**Probable T-complex protein 1 subunit theta (cct8), Schizosaccharomyces pombe**

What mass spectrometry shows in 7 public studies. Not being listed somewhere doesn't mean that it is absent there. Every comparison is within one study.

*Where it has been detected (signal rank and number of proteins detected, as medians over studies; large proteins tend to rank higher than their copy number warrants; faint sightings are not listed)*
• cultured cells  #320 of 1800 (4 studies, 260 to 420)

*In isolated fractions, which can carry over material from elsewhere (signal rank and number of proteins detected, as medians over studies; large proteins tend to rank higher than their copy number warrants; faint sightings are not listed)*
• cultured cells, culture medium  #700 of 2800 (1 study)

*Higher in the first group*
• phosphate starvation for 12 h vs phosphate-replete medium — culture medium of Schizosaccharomyces pombe cells grown in defined synthetic medium for 12 h — 1.9-fold (n=3)

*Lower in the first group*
• phosphate-free medium for 8 h vs before starvation — Schizosaccharomyces pombe whole-cell lysates — 1.4-fold
• phosphate-free medium for 12 h vs before starvation — Schizosaccharomyces pombe whole-cell lysates — 1.5-fold
• phosphate-free medium for 24 h vs before starvation — Schizosaccharomyces pombe whole-cell lysates — 1.9-fold

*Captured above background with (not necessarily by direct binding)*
• Epe1ΔN150-GFP pull-down vs untagged control — anti-GFP pull-downs from Schizosaccharomyces pombe cells — 2.9-fold (n=3)